Trypanosoma cruzi TCDM_06709, C2 domain-containing protein

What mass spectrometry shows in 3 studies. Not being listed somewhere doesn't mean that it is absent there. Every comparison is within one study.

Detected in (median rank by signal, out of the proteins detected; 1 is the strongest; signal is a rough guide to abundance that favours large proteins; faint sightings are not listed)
cultured cells (Trypanosoma cruzi with Rattus norvegicus); #27 of 3100 (1 study)
cultured cells; #120 of 3200 (3 studies, 57 to 850)

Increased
metacyclic trypomastigotes vs epimastigotes [Trypanosoma cruzi Sylvio X10 metacyclic trypomastigotes purified from culture vs Trypanosoma cruzi Sylvio X10 epimastigotes from axenic culture]: 1.7-fold (n=4)
amastigotes vs epimastigotes [Trypanosoma cruzi Sylvio X10 amastigotes purified from infected H9-C2 cardiomyocyte cultures vs Trypanosoma cruzi Sylvio X10 epimastigotes from axenic culture]: 2.1-fold (n=4)
cell-derived trypomastigotes vs epimastigotes [Trypanosoma cruzi Sylvio X10 cell culture-derived trypomastigotes from infected H9-C2 cardiomyocyte cultures vs Trypanosoma cruzi Sylvio X10 epimastigotes from axenic culture]: 1.5-fold (n=4)